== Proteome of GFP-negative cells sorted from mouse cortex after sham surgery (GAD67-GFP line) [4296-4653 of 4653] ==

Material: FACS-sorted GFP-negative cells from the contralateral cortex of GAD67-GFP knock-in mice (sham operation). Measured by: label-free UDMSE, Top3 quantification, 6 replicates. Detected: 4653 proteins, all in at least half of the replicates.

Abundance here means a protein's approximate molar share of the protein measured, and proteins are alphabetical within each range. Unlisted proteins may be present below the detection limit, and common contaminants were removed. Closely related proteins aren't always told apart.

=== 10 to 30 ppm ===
• Abcb7 (Iron-sulfur clusters transporter ABCB7, mitochondrial)
• Abcf3 (ATP-binding cassette sub-family F member 3)
• Acad10 (Acyl-CoA dehydrogenase family member 10)
• Adam9 (Disintegrin and metalloproteinase domain-containing protein 9)
• Adgrg4 (Adhesion G-protein coupled receptor G4)
• Adgrl3 (Adhesion G protein-coupled receptor L3)
• Adi1 (Acireductone dioxygenase)
• Agap3 (Arf-GAP with GTPase, ANK repeat and PH domain-containing protein 3)
• Ago2 (Protein argonaute-2)
• Aim2 (Interferon-inducible protein AIM2)
• Akt3 (RAC-gamma serine/threonine-protein kinase)
• Als2 (Alsin)
• Amot (Angiomotin)
• Amt (Aminomethyltransferase, mitochondrial)
• Ap3m2 (AP-3 complex subunit mu-2)
• Arfgap3 (ADP-ribosylation factor GTPase-activating protein 3)
• Arfrp1 (ADP-ribosylation factor-related protein 1)
• Arhgef18 (Rho guanine nucleotide exchange factor 18)
• Arid5b (AT-rich interactive domain-containing protein 5B)
• Arpc1a (Actin-related protein 2/3 complex subunit 1A)
• Arvcf (Splicing regulator ARVCF)
• Atg5 (Autophagy protein 5)
• Atp11a (Phospholipid-transporting ATPase IH)
• Atp1a4 (Sodium/potassium-transporting ATPase subunit alpha-4)
• Bccip (BRCA2 and CDKN1A-interacting protein)
• Bcl11a (BCL11 transcription factor A)
• Bcl7a (B-cell CLL/lymphoma 7 protein family member A)
• Cab39l (Calcium-binding protein 39-like)
• Cacna1s (Voltage-dependent L-type calcium channel subunit alpha-1S)
• Cage1 (Cancer-associated gene 1 protein homolog)
• Camkk1 (Calcium/calmodulin-dependent protein kinase kinase 1)
• Casp8ap2 (CASP8-associated protein 2)
• Cc2d1a (Coiled-coil and C2 domain-containing protein 1A)
• Ccdc136 (Coiled-coil domain-containing protein 136)
• Ccdc77 (Coiled-coil domain-containing protein 77)
• Cdan1 (Codanin-1)
• Cdk1 (Cyclin-dependent kinase 1)
• Cdk13 (Cyclin-dependent kinase 13)
• Cfap20dc (Protein CFAP20DC)
• Cfap36 (Cilia- and flagella-associated protein 36)
• Cfap418 (Cilia- and flagella-associated protein 418)
• Cfap61 (Cilia- and flagella-associated protein 61)
• Cfap65 (Cilia- and flagella-associated protein 65)
• Cftr (Cystic fibrosis transmembrane conductance regulator)
• Cgn (Cingulin)
• Clcn7 (H(+)/Cl(-) exchange transporter 7)
• Clpb (Mitochondrial disaggregase)
• Cnot7 (CCR4-NOT transcription complex subunit 7)
• Cog2 (Conserved oligomeric Golgi complex subunit 2)
• Col23a1 (Collagen alpha-1(XXIII) chain)
• Commd10 (COMM domain-containing protein 10)
• Commd3 (COMM domain-containing protein 3)
• Coq5 (2-methoxy-6-polyprenyl-1,4-benzoquinol methylase, mitochondrial)
• Coro2b (Coronin-2B)
• Cpne6 (Copine-6)
• Cpne8 (Copine-8)
• Creld1 (Protein disulfide isomerase Creld1)
• Cryzl2 (Quinone oxidoreductase-like protein 2)
• Csnk2a2 (Casein kinase II subunit alpha')
• Ctnnal1 (Alpha-catulin)
• Cttnbp2nl (CTTNBP2 N-terminal-like protein)
• Cxxc1 (CXXC-type zinc finger protein 1)
• Cyp2c40 (Cytochrome P450 2C40)
• Cyth2 (Cytohesin-2)
• Cyth4 (Cytohesin-4)
• Dars2 (Aspartate--tRNA ligase, mitochondrial)
• Dcaf1 (DDB1- and CUL4-associated factor 1)
• Dcaf5 (DDB1- and CUL4-associated factor 5)
• Dclk1 (Serine/threonine-protein kinase DCLK1)
• Dcp1a (mRNA-decapping enzyme 1A)
• Ddx50 (ATP-dependent RNA helicase DDX50)
• Dennd2c (DENN domain-containing protein 2C)
• Dennd5a (DENN domain-containing protein 5A)
• Dhfr (Dihydrofolate reductase)
• Dnaja4 (DnaJ homolog subfamily A member 4)
• Dnajb7 (DnaJ homolog subfamily B member 7)
• Dnajc2 (DnaJ homolog subfamily C member 2)
• Dtymk (Thymidylate kinase)
• Ehbp1l1 (EH domain-binding protein 1-like protein 1)
• Enpp6 (Glycerophosphocholine cholinephosphodiesterase ENPP6)
• Epx (Eosinophil peroxidase)
• Ercc6l2 (DNA excision repair protein ERCC-6-like 2)
• Ern1 (Serine/threonine-protein kinase/endoribonuclease IRE1)
• Exoc2 (Exocyst complex component 2)
• Extl3 (Exostosin-like 3)
• Fbf1 (Fas-binding factor 1)
• Fbxl13 (F-box and leucine-rich repeat protein 13)
• Fbxo10 (F-box only protein 10)
• Fbxo38 (F-box only protein 38)
• Fcho2 (F-BAR domain only protein 2)
• Fignl1 (Fidgetin-like protein 1)
• Fiz1 (Flt3-interacting zinc finger protein 1)
• Fli1 (Friend leukemia integration 1 transcription factor)
• Flt4 (Vascular endothelial growth factor receptor 3)
• Fuom (Fucose mutarotase)
• Fyttd1 (UAP56-interacting factor)
• Gabarapl2 (Gamma-aminobutyric acid receptor-associated protein-like 2)
• Gapdhs (Glyceraldehyde-3-phosphate dehydrogenase, testis-specific)
• Gclm (Glutamate--cysteine ligase regulatory subunit)
• Gdap1 (Ganglioside-induced differentiation-associated protein 1)
• Gna12 (Guanine nucleotide-binding protein subunit alpha-12)
• Gnat3 (Guanine nucleotide-binding protein G(t) subunit alpha-3)
• Gpatch11 (G patch domain-containing protein 11)
• Grk1 (Rhodopsin kinase GRK1)
• Gsk3a (Glycogen synthase kinase-3 alpha)
• Gtf2e2 (General transcription factor IIE subunit 2)
• Gtf3c5 (General transcription factor 3C polypeptide 5)
• Gucy2f (Retinal guanylyl cyclase 2)
• H2ac12 (Histone H2A type 1-H)
• Hars2 (Histidine--tRNA ligase, mitochondrial)
• Hdac3 (Histone deacetylase 3)
• Hectd2 (Probable E3 ubiquitin-protein ligase HECTD2)
• Hivep1 (Zinc finger protein 40)
• Hook2 (Protein Hook homolog 2)
• Hs1bp3 (HCLS1-binding protein 3)
• Hunk (Hormonally up-regulated neu tumor-associated kinase)
• Ilvbl (2-hydroxyacyl-CoA lyase 2)
• Ina (Alpha-internexin)
• Inpp5f (Phosphatidylinositide phosphatase SAC2)
• Itm2a (Integral membrane protein 2A)
• Itm2c (Integral membrane protein 2C)
• Jak3 (Tyrosine-protein kinase JAK3)
• Kank2 (KN motif and ankyrin repeat domain-containing protein 2)
• Kank4 (KN motif and ankyrin repeat domain-containing protein 4)
• Katnal1 (Katanin p60 ATPase-containing subunit A-like 1)
• Kcnma1 (Calcium-activated potassium channel subunit alpha-1)
• Kdm5b (Lysine-specific demethylase 5B)
• Kiaa0753 (Protein moonraker)
• Kif21b (Kinesin-like protein KIF21B)
• Kif7 (Kinesin-like protein KIF7)
• Ksr1 (Kinase suppressor of Ras 1)
• Lgalsl (Galectin-related protein)
• Lin7a (Protein lin-7 homolog A)
• Lrrc40 (Leucine-rich repeat-containing protein 40)
• Lrrcc1 (Leucine-rich repeat and coiled-coil domain-containing protein 1)
• Lsm14b (Protein LSM14 homolog B)
• Lzts2 (Leucine zipper putative tumor suppressor 2)
• Mak (Serine/threonine-protein kinase MAK)
• Mak16 (Protein MAK16 homolog)
• Map3k11 (Mitogen-activated protein kinase kinase kinase 11)
• Map3k20 (Mitogen-activated protein kinase kinase kinase 20)
• Mark2 (Serine/threonine-protein kinase MARK2)
• Mast1 (Microtubule-associated serine/threonine-protein kinase 1)
• Mdp1 (Magnesium-dependent phosphatase 1)
• Med11 (Mediator of RNA polymerase II transcription subunit 11)
• Med23 (Mediator of RNA polymerase II transcription subunit 23)
• Meioc (Meiosis-specific coiled-coil domain-containing protein MEIOC)
• Meis2 (Homeobox protein Meis2)
• Mical1 ([F-actin]-monooxygenase MICAL1)
• Micu1 (Calcium uptake protein 1, mitochondrial)
• Mis18bp1 (Mis18-binding protein 1)
• Mov10l1 (RNA helicase Mov10l1)
• Mpdz (Multiple PDZ domain protein)
• Mpp7 (MAGUK p55 subfamily member 7)
• Mtrr (Methionine synthase reductase)
• Mybpc2 (Myosin-binding protein C, fast-type)
• Myl2 (Myosin regulatory light chain 2, ventricular/cardiac muscle isoform)
• N4bp2l2 (NEDD4-binding protein 2-like 2)
• Ncapd2 (Condensin complex subunit 1)
• Npat (Protein NPAT)
• Nqo2 (Ribosyldihydronicotinamide dehydrogenase [quinone])
• Nrbp1 (Nuclear receptor-binding protein)
• Olig2 (Oligodendrocyte transcription factor 2)
• Opalin (Opalin)
• Otud7a (OTU domain-containing protein 7A)
• Pak1 (Serine/threonine-protein kinase PAK 1)
• Paxip1 (PAX-interacting protein 1)
• Pcdh8 (Protocadherin-8)
• Pde3a (cGMP-inhibited 3',5'-cyclic phosphodiesterase 3A)
• Pdk3 ([Pyruvate dehydrogenase (acetyl-transferring)] kinase isozyme 3, mitochondrial)
• Pex5 (Peroxisomal targeting signal 1 receptor)
• Pgls (6-phosphogluconolactonase)
• Pgm2l1 (Glucose 1,6-bisphosphate synthase)
• Phactr3 (Phosphatase and actin regulator 3)
• Phf14 (PHD finger protein 14)
• Pi4k2a (Phosphatidylinositol 4-kinase type 2-alpha)
• Piezo2 (Piezo-type mechanosensitive ion channel component 2)
• Pik3cb (Phosphatidylinositol 4,5-bisphosphate 3-kinase catalytic subunit beta isoform)
• Plb1 (Phospholipase B1, membrane-associated)
• Plekhb1 (Pleckstrin homology domain-containing family B member 1)
• Plekhh1 (Pleckstrin homology domain-containing family H member 1)
• Plxna2 (Plexin-A2)
• Pno1 (RNA-binding protein PNO1)
• Ppic (Peptidyl-prolyl cis-trans isomerase C)
• Ppip5k2 (Inositol hexakisphosphate and diphosphoinositol-pentakisphosphate kinase 2)
• Ppp4r3b (Serine/threonine-protein phosphatase 4 regulatory subunit 3B)
• Prepl (Prolyl endopeptidase-like)
• Prkar1b (cAMP-dependent protein kinase type I-beta regulatory subunit)
• Prkrip1 (PRKR-interacting protein 1)
• Prmt5 (Protein arginine N-methyltransferase 5)
• Prpsap2 (Phosphoribosyl pyrophosphate synthase-associated protein 2)
• Ptpn14 (Tyrosine-protein phosphatase non-receptor type 14)
• Pycr1 (Pyrroline-5-carboxylate reductase 1, mitochondrial)
• Q8R3Y5 (Uncharacterized protein C19orf47 homolog)
• Rab22a (Ras-related protein Rab-22A)
• Rab30 (Ras-related protein Rab-30)
• Rab39b (Ras-related protein Rab-39B)
• Rab3d (Ras-related protein Rab-3D)
• Ralgapb (Ral GTPase-activating protein subunit beta)
• Rasl2-9 (GTP-binding nuclear protein Ran, testis-specific isoform)
• Rb1 (Retinoblastoma-associated protein)
• Rbm12b2 (RNA-binding protein 12B-B)
• Rbm7 (RNA-binding protein 7)
• Rc3h2 (Roquin-2)
• Rev1 (DNA repair protein REV1)
• Rfc5 (Replication factor C subunit 5)
• Rgl2 (Ral guanine nucleotide dissociation stimulator-like 2)
• Rgs12 (Regulator of G-protein signaling 12)
• Rilpl2 (RILP-like protein 2)
• Riox1 (Ribosomal oxygenase 1)
• Rmnd5a (E3 ubiquitin-protein ligase RMND5A)
• Rnaseh2a (Ribonuclease H2 subunit A)
• Rnaseh2b (Ribonuclease H2 subunit B)
• Rnf220 (E3 ubiquitin-protein ligase Rnf220)
• Rngtt (mRNA-capping enzyme)
• Rpap3 (RNA polymerase II-associated protein 3)
• Rpl7l1 (Large ribosomal subunit protein uL30-like 1)
• Rrp12 (RRP12-like protein)
• Rundc3a (RUN domain-containing protein 3A)
• Samd1 (Sterile alpha motif domain-containing protein 1)
• Saraf (Store-operated calcium entry-associated regulatory factor)
• Scn4a (Sodium channel protein type 4 subunit alpha)
• Scrn3 (Secernin-3)
• Sdk2 (Protein sidekick-2)
• Sec31b (Protein transport protein Sec31B)
• Selenoo (Protein adenylyltransferase SelO, mitochondrial)
• Setd5 (Histone-lysine N-methyltransferase SETD5)
• Sgsm2 (Small G protein signaling modulator 2)
• Sh3d19 (SH3 domain-containing protein 19)
• Sim2 (Single-minded homolog 2)
• Slc25a33 (Solute carrier family 25 member 33)
• Slco1a4 (Solute carrier organic anion transporter family member 1A4)
• Smarce1 (SWI/SNF-related matrix-associated actin-dependent regulator of chromatin subfamily E member 1)
• Smc6 (Structural maintenance of chromosomes protein 6)
• Snapc4 (snRNA-activating protein complex subunit 4)
• Snx29 (Sorting nexin-29)
• Snx32 (Sorting nexin-32)
• Sort1 (Sortilin)
• Sox10 (Transcription factor SOX-10)
• Spred1 (Sprouty-related, EVH1 domain-containing protein 1)
• Srgap1 (SLIT-ROBO Rho GTPase-activating protein 1)
• Ssh1 (Protein phosphatase Slingshot homolog 1)
• Stk25 (Serine/threonine-protein kinase 25)
• Stk39 (STE20/SPS1-related proline-alanine-rich protein kinase)
• Stub1 (E3 ubiquitin-protein ligase CHIP)
• Stx1a (Syntaxin-1A)
• Sumo3 (Small ubiquitin-related modifier 3)
• Syn2 (Synapsin-2)
• Tbc1d23 (TBC1 domain family member 23)
• Tbc1d9 (TBC1 domain family member 9)
• Tcf12 (Transcription factor 12)
• Tek (Angiopoietin-1 receptor)
• Tep1 (Telomerase protein component 1)
• Tg (Thyroglobulin)
• Tgfb1i1 (Transforming growth factor beta-1-induced transcript 1 protein)
• Thada (tRNA (32-2'-O)-methyltransferase regulator THADA)
• Tial1 (Nucleolysin TIAR)
• Tmem131l (Transmembrane protein 131-like)
• Tmem263 (Transmembrane protein 263)
• Tnik (Traf2 and NCK-interacting protein kinase)
• Tnr (Tenascin-R)
• Topaz1 (Protein TOPAZ1)
• Tpmt (Thiopurine S-methyltransferase)
• Trim35 (E3 ubiquitin-protein ligase TRIM35)
• Trim45 (E3 ubiquitin-protein ligase TRIM45)
• Trpm2 (Transient receptor potential cation channel subfamily M member 2)
• Trps1 (Zinc finger transcription factor Trps1)
• Tsc2 (Tuberin)
• Ttc21a (Tetratricopeptide repeat protein 21A)
• Ttc5 (Tetratricopeptide repeat protein 5)
• Txndc9 (Thioredoxin domain-containing protein 9)
• Ube2d2 (Ubiquitin-conjugating enzyme E2 D2)
• Ube2e2 (Ubiquitin-conjugating enzyme E2 E2)
• Ube3b (Ubiquitin-protein ligase E3B)
• Ugt3a1 (UDP-glucuronosyltransferase 3A1)
• Urb1 (Nucleolar pre-ribosomal-associated protein 1)
• Usb1 (U6 snRNA phosphodiesterase 1)
• Usp1 (Ubiquitin carboxyl-terminal hydrolase 1)
• Usp16 (Ubiquitin carboxyl-terminal hydrolase 16)
• Usp33 (Ubiquitin carboxyl-terminal hydrolase 33)
• Utp14b (U3 small nucleolar RNA-associated protein 14 homolog B)
• Vps25 (Vacuolar protein-sorting-associated protein 25)
• Vps4a (Vacuolar protein sorting-associated protein 4A)
• Wasf1 (Actin-binding protein WASF1)
• Wdfy2 (WD repeat and FYVE domain-containing protein 2)
• Wdr70 (WD repeat-containing protein 70)
• Wfs1 (Wolframin)
• Xpot (Exportin-T)
• Yme1l1 (ATP-dependent zinc metalloprotease YME1L1)
• Ythdf3 (YTH domain-containing family protein 3)
• Zbtb45 (Zinc finger and BTB domain-containing protein 45)
• Zfp37 (Zinc finger protein 37)
• Zgrf1 (5'-3' DNA helicase ZGRF1)
• Znf516 (Zinc finger protein 516)
• Zranb3 (DNA annealing helicase and endonuclease ZRANB3)

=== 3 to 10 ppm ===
• Actr3b (Actin-related protein 3B)
• Afap1l1 (Actin filament-associated protein 1-like 1)
• Ago1 (Protein argonaute-1)
• Ankef1 (Ankyrin repeat and EF-hand domain-containing protein 1)
• Aplf (Aprataxin and PNK-like factor)
• Atat1 (Alpha-tubulin N-acetyltransferase 1)
• Bcat1 (Branched-chain-amino-acid aminotransferase, cytosolic)
• Cactin (Splicing factor Cactin)
• Ccdc43 (Coiled-coil domain-containing protein 43)
• Ccdc81 (Coiled-coil domain-containing protein 81)
• Cnnm2 (Metal transporter CNNM2)
• Cog7 (Conserved oligomeric Golgi complex subunit 7)
• Cpne9 (Copine-9)
• Ddx55 (ATP-dependent RNA helicase DDX55)
• Dennd4c (DENN domain-containing protein 4C)
• Dlg3 (Disks large homolog 3)
• Dpf1 (Zinc finger protein neuro-d4)
• Dyrk4 (Dual specificity tyrosine-phosphorylation-regulated kinase 4)
• Fabp3 (Fatty acid-binding protein, heart)
• Gnat1 (Guanine nucleotide-binding protein G(t) subunit alpha-1)
• Gstm6 (Glutathione S-transferase Mu 6)
• Hecw1 (E3 ubiquitin-protein ligase HECW1)
• Hmgn2 (Non-histone chromosomal protein HMG-17)
• Hpgds (Hematopoietic prostaglandin D synthase)
• Incenp (Inner centromere protein)
• Inpp4b (Type II inositol 3,4-bisphosphate 4-phosphatase)
• Jmy (Junction-mediating and -regulatory protein)
• Kat2a (Histone acetyltransferase KAT2A)
• Kiaa0232 (Uncharacterized protein KIAA0232)
• Kif2c (Kinesin-like protein KIF2C)
• Kif3b (Kinesin-like protein KIF3B)
• Kifc1 (Kinesin-like protein KIFC1)
• Krt18 (Keratin, type I cytoskeletal 18)
• Krt7 (Keratin, type II cytoskeletal 7)
• Meis1 (Homeobox protein Meis1)
• Mios (GATOR2 complex protein MIOS)
• Myo3a (Myosin-IIIa)
• Nek10 (Serine/threonine-protein kinase Nek10)
• Nlrp9a (NACHT, LRR and PYD domains-containing protein 9A)
• Nsd3 (Histone-lysine N-methyltransferase NSD3)
• Osbpl2 (Oxysterol-binding protein-related protein 2)
• Pde9a (High affinity cGMP-specific 3',5'-cyclic phosphodiesterase 9A)
• Pin4 (Peptidyl-prolyl cis-trans isomerase NIMA-interacting 4)
• Ppp2r2d (Serine/threonine-protein phosphatase 2A 55 kDa regulatory subunit B delta isoform)
• Prdm1 (PR domain zinc finger protein 1)
• Prkcg (Protein kinase C gamma type)
• Prune1 (Exopolyphosphatase PRUNE1)
• Rab37 (Ras-related protein Rab-37)
• Rasgrf2 (Ras-specific guanine nucleotide-releasing factor 2)
• Rassf4 (Ras association domain-containing protein 4)
• Relch (RAB11-binding protein RELCH)
• Reln (Reelin)
• Shtn1 (Shootin-1)
• Slfn14 (Protein SLFN14)
• Tbcc (Tubulin-specific chaperone C)
• Tle1 (Transducin-like enhancer protein 1)
• Tssk2 (Testis-specific serine/threonine-protein kinase 2)
• Wdhd1 (WD repeat and HMG-box DNA-binding protein 1)
• Znf423 (Zinc finger protein 423)
• Znf618 (Zinc finger protein 618)
• Zswim8 (Zinc finger SWIM domain-containing protein 8)

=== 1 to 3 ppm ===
• Shroom4 (Protein Shroom4)

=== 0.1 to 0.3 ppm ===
• Rims1 (Regulating synaptic membrane exocytosis protein 1)